**glyA (Serine hydroxymethyltransferase) in Streptococcus pneumoniae**

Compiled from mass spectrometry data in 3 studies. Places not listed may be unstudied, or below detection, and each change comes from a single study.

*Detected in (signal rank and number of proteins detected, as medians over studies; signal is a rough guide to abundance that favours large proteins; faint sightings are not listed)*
- cultured cells — #180 of 1000 (3 studies, 110 to 280)

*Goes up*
- RPMI with glucose vs serum [cultures of Streptococcus pneumoniae strain 180-15]: 3.1× (n=6)
- RPMI with galactose vs serum [cultures of Streptococcus pneumoniae strain 180-15]: 3.1× (n=6)
- RPMI with galactose vs serum [cultures of Streptococcus pneumoniae strain 180-2]: 2.2× (n=6)
- RPMI with glucose vs serum [cultures of Streptococcus pneumoniae strain 4496]: 2.6× (n=6)
- RPMI with galactose vs serum [cultures of Streptococcus pneumoniae strain 4496]: 2.4× (n=6)